## PF3D7_0815200 (Importin subunit beta, putative) in Plasmodium falciparum [Q8IAY9]

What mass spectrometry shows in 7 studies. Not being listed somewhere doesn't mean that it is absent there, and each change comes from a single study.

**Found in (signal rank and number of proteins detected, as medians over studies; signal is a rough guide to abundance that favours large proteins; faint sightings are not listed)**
- cultured cells  rank 450 of 3800 (2 studies, 330 to 580)
- asexual blood stage (Plasmodium falciparum with Homo sapiens)  rank 680 of 5900 (1 study)
- stage V gametocytes  rank 450 of 2300 (1 study)
- gametocytes  rank 830 of 4300 (1 study)
- cultured cells (Plasmodium falciparum with Homo sapiens)  rank 1600 of 2500 (1 study)

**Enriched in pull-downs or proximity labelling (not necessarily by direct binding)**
- probe pull-downs from saponin-freed Plasmodium falciparum 3D7 blood-stage parasites; probe 1590 pull-down vs DMSO control: quantified only in probe 1590 (n=3)
- probe pull-downs from saponin-freed Plasmodium falciparum 3D7 blood-stage parasites; probe 1591 pull-down vs DMSO control: quantified only in probe 1591 (n=3)
- streptavidin pull-downs from Plasmodium falciparum 3D7-iGP stage III gametocytes grown in human erythrocytes; SPM3-BirA*-GFP pull-down vs parental control pull-down: 2.4× (n=3)